PMEL (Melanocyte protein PMEL) in Homo sapiens [P40967]

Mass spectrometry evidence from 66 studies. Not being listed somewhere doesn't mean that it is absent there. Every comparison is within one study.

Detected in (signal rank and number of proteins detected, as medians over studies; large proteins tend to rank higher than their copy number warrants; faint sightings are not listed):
* SK-MEL-239 cells | #51 of 4700 (1 study)
* MNT-1 cells | #87 of 5800 (2 studies, 56 to 120)
* K029A cells | #110 of 6600 (1 study)
* OMM2.3 cells | #84 of 3300 (1 study)
* iPSC-derived retinal pigment epithelium | #140 of 7600 (1 study)
* retinal pigment epithelium | #140 of 7100 (1 study)
* melanoma | #210 of 7300 (3 studies, 33 to 1800)
* 92-1 cells | #140 of 2900 (1 study)
* melanoma tumor | #140 of 2700 (1 study)
* OMM2.5 cells | #170 of 3400 (1 study)
* SK-MEL-28 cells | #340 of 7000 (2 studies, 79 to 600)
* UPMD2 cells | #240 of 3200 (1 study)
* UPMM2 cells | #480 of 3000 (1 study)
* 451Lu cells | #620 of 4000 (1 study)
* stratum corneum | #590 of 3500 (1 study)
* teratoma | #590 of 3400 (1 study)
* UPMM3 cells | #580 of 3200 (1 study)
* lens capsule | #280 of 680 (2 studies, 180 to 380)
* MEL202 R625G-DEG cells | #1200 of 7900 (1 study)
* organotypic epidermis | #1100 of 6700 (1 study)
* skin organoid epidermis | #1200 of 7100 (1 study)
* iris | #840 of 2800 (1 study)
* SK-MEL-2 cells | #1700 of 6600 (1 study)
* aqueous humor | #860 of 1500 (2 studies, 550 to 1200)
* WM-266-4 cells | #1200 of 2500 (1 study)
* WM239A cells | #2100 of 7200 (1 study)
* anterior lens capsule | #1900 of 5500 (1 study)
* stem cell-derived cerebral organoids | #2100 of 5600 (1 study)
* brainstem organoids | #1600 of 3000 (1 study)
* skin | #1800 of 3400 (5 studies, 99 to 2100)
* induced neurons | #2900 of 7600 (3 studies, 2500 to 6500)
* induced pluripotent stem cells | #3700 of 7500 (10 studies, middle half 2500 to 4700)
* iPSC-derived neurons | #4100 of 7500 (4 studies, 1500 to 5500)
* iPSC-derived cardiomyocytes | #4500 of 8600 (2 studies, 1800 to 7200)
* embryoid bodies | #4800 of 9500 (1 study)
* embryonic stem cells | #4900 of 9000 (3 studies, 1600 to 5400)
* iPS cells | #4200 of 6700 (2 studies, 2000 to 6400)
* foreskin fibroblasts | #5400 of 9000 (1 study)
* MDA-MB-468 cells | #5900 of 11000 (1 study)
* Huh7 cells | #7200 of 11000 (1 study)
* HCT116 cells | #7300 of 11000 (1 study)

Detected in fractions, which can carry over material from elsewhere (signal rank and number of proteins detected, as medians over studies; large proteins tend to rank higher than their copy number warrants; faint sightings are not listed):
* metastatic melanoma tissue, extracellular vesicles | #52 of 6000 (1 study)
* IGR37 cells, insoluble secretome fraction | #97 of 420 (1 study)
* OMM2.5 cells, extracellular vesicles | #200 of 1600 (1 study)
* skin, amyloid fibril extract | #330 of 1900 (1 study)
* retinal pigment epithelium, mitochondria-enriched fraction | #890 of 4100 (1 study)

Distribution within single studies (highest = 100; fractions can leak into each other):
* skin cancer cell lines 100, esophagus cancer cell lines 6, prostate cancer cell lines 6, liver cancer cell lines 6, down to pleura cancer cell lines 3
* G-361 cells 100, SK-MEL-3 cells 91, SH-4 cells 18, SK-MEL-1 cells 10, down to A375 cells 1
* induced pluripotent stem cells 100
* SK-MEL-2 cells 100

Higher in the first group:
* day 7 of neuronal induction vs undifferentiated iPSCs — human iPSC-derived cells carrying doxycycline-inducible NGN2, cultured feeder-free — 27-fold (n=3)
* day 14 of neuronal induction vs undifferentiated iPSCs — human iPSC-derived cells carrying doxycycline-inducible NGN2, cultured feeder-free — 24-fold (n=3)
* day 7 of neuronal differentiation vs undifferentiated iPSCs — human KOLF2.1J iPSCs differentiated into neurons in culture — 2.2-fold (n=5)
* day 10 of neuronal differentiation vs undifferentiated iPSCs — human KOLF2.1J iPSCs differentiated into neurons in culture — 1.6-fold (n=5)
* day 5 vs day 0 of doxycycline-induced NGN3 differentiation — human NGN3-inducible iPSC-derived neurons (NGN3m line) differentiated in culture — quantified only in Day 5 (n=3)
* day 5 vs day 3 of doxycycline-induced NGN3 differentiation — human NGN3-inducible iPSC-derived neurons (NGN3m line) differentiated in culture — 29-fold (n=3)
* pitavastatin (24 h) vs DMSO, in BRAF-inhibitor resistant cells — human K029A melanoma cells — 1.3-fold (n=3)
* CDS2 knockout vs control sgRNA — human SK-MEL-2 melanoma cells — 2.6-fold (n=4)
* H2O2 (60 min) vs untreated — chromatin fraction of human U2OS cells — 2.9-fold (n=4)

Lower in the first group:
* cortical organoids (IDMA medium) vs undifferentiated iPSCs — 10-week cortical organoids differentiated from human induced pluripotent stem cells vs human induced pluripotent stem cells (UCLiOO017-A-1 line) — quantified only in iPSC (n=3)
* induced hepatocytes vs iPSCs, both control — induced hepatocytes differentiated from human iPSCs in culture vs human induced pluripotent stem cells — quantified only in iPSC control (n=5)
* day 1 vs day 0 of neuronal differentiation — H9 human embryonic stem cells differentiating into induced neurons by NGN2 induction — 2.8-fold (n=2)
* day 2 vs day 0 of neuronal differentiation — H9 human embryonic stem cells differentiating into induced neurons by NGN2 induction — 8-fold (n=2)
* day 4 vs day 0 of neuronal differentiation — H9 human embryonic stem cells differentiating into induced neurons by NGN2 induction — 11-fold (n=2)
* day 6 vs day 0 of neuronal differentiation — H9 human embryonic stem cells differentiating into induced neurons by NGN2 induction — 5.5-fold (n=2); this study has 5 more such comparisons
* lesional psoriasis skin vs healthy control skin — laser-microdissected inner epidermis (excluding stratum corneum) of human skin biopsies — 3.1-fold (n=8)
* iPSC-derived endothelial cells (day 21) vs undifferentiated iPSCs — human iPSC-derived endothelial cells vs human induced pluripotent stem cells — quantified only in iPSC (n=3)
* day 17 of differentiation vs day 0 — human induced pluripotent stem cells differentiated into keratinocytes in culture — 3.5-fold (n=5)
* day 28 of neuronal differentiation vs undifferentiated iPSCs — human KOLF2.1J iPSCs differentiated into neurons in culture — 1.9-fold (n=5)
* day 4 of differentiation vs day 0 iPSCs — human Ff-I01 iPSCs differentiated into hepatocyte-like cells in 2D culture — 6.5-fold (n=2)
* day 7 of differentiation vs day 0 iPSCs — human Ff-I01 iPSCs differentiated into hepatocyte-like cells in 2D culture — 14-fold (n=3)
* day 9 of differentiation vs day 0 iPSCs — human Ff-I01 iPSCs differentiated into hepatocyte-like cells in 2D culture — 7.1-fold (n=3)
* day 11 of differentiation vs day 0 iPSCs — human Ff-I01 iPSCs differentiated into hepatocyte-like cells in 2D culture — 11-fold (n=3); this study has 3 more such comparisons
* chronic BRAF-inhibitor resistant vs parental, both DMSO-treated — human K029A melanoma cells — 26-fold (n=3)
* 12 h after enzymatic dissociation vs undissociated monolayer — human induced pluripotent stem cell-derived retinal pigment epithelium monolayers — 1.4-fold (n=3)
* 48 h after enzymatic dissociation vs undissociated monolayer — human induced pluripotent stem cell-derived retinal pigment epithelium monolayers — 1.9-fold (n=3)
* 7 days after wounding vs 1 day after wounding — full-thickness skin biopsies from leg wounds of healthy older adults — 1.3-fold (n=14)

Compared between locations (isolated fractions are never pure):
* HUVECs vs iPSCs — Homo sapiens — quantified only in iPSC (n=3)